# Sus scrofa MVD (Diphosphomevalonate decarboxylase)

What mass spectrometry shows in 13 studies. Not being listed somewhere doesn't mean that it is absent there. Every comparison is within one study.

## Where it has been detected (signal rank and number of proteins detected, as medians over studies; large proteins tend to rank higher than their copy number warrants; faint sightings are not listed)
- liver — no. 1100 of 5600 (1 study)
- pancreas — no. 1300 of 6500 (2 studies, 1300 to 1400)
- pancreatic ductal organoids — no. 1700 of 8300 (1 study)
- pituitary gland — no. 1600 of 6400 (1 study)
- stomach pylorus — no. 1300 of 3000 (1 study)
- cecum — no. 1600 of 3500 (1 study)
- jejunum — no. 1800 of 3500 (1 study)
- ileum — no. 2000 of 3300 (1 study)
- cerebral cortex — no. 2600 of 4600 (1 study)
- longissimus dorsi muscle — no. 2700 of 5100 (1 study)
- lung — no. 2600 of 4600 (1 study)
- endometrium — no. 2900 of 5100 (1 study)
- lung — no. 3500 of 6100 (1 study)
- anterior pituitary cells — no. 3900 of 6400 (1 study)

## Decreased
- backfat of Ningxiang barrow pigs | 360 days vs 60 days of age | 1.3× (n=3)
- longissimus dorsi muscle of small-body Lijiang pigs | 6 months vs 0 months old, small-body Lijiang pigs | 2× (n=3)